Transient receptor potential cation channel subfamily V member 4 (Trpv4) in Rattus norvegicus [Q9ERZ8]

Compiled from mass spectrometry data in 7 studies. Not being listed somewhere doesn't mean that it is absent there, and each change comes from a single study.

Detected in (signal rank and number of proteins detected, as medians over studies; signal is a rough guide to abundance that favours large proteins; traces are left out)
- RCS cells [#1100 of 3400 (1 study)]
- kidney [#1900 of 5100 (5 studies, 1500 to 3300)]
- kidney tubules [#2200 of 5900 (1 study)]
- glomerulus [#2700 of 6200 (1 study)]